Title: Amphiphysin (AMPH), Equus caballus

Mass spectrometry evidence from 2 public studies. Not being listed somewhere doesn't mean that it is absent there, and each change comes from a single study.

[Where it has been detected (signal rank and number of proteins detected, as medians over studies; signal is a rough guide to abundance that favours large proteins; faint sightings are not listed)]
- common digital extensor tendon: no. 2300 of 3800 (1 study)
- superficial digital flexor tendon: no. 3200 of 4600 (1 study)
- right atrium: no. 3300 of 4800 (1 study)